== TBK1 – Serine/threonine-protein kinase TBK1, Bos taurus ==

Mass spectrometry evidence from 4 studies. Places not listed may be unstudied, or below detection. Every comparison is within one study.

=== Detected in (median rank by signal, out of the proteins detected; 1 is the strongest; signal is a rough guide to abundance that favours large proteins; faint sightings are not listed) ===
• MDBK cells (Bos taurus with Caprine alphaherpesvirus 1) — #1600 of 3100 (1 study)
• MDBK cells — #1600 of 3100 (1 study)
• arcuate nucleus — #2200 of 4300 (1 study)
• granulosa cells — #2800 of 4100 (1 study)
• kidney — #3400 of 5200 (1 study)